## Isca1 Iron-sulfur cluster assembly 1 homolog mitochondrial in Mesocricetus auratus [A0A3Q0D424]

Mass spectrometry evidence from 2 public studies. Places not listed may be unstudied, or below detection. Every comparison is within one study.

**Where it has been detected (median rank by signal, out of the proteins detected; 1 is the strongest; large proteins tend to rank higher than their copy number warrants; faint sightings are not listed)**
• BHK-21 cells: rank 2800 of 7000 (1 study)
• inferior colliculus: rank 3200 of 5000 (1 study)

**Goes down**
• hamster BHK-21 fibroblast cells; 4 °C cold exposure vs 37 °C: 1.6× (n=4)